# Bos taurus DPYSL5 (Dihydropyrimidinase-related protein 5)

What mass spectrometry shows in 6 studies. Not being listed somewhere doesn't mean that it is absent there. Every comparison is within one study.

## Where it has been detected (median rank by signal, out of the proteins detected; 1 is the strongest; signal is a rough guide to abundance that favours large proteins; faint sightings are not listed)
- anterior pituitary [no. 170 of 3800 (1 study)]
- arcuate nucleus [no. 240 of 4300 (1 study)]
- cerebral cortex [no. 280 of 1200 (1 study)]
- vitreous humor [no. 570 of 1200 (1 study)]
- kidney [no. 2200 of 5200 (1 study)]

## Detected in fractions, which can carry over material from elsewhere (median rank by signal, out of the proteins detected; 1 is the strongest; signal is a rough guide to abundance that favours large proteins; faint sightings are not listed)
- rod outer segments, membranes [no. 280 of 2900 (1 study)]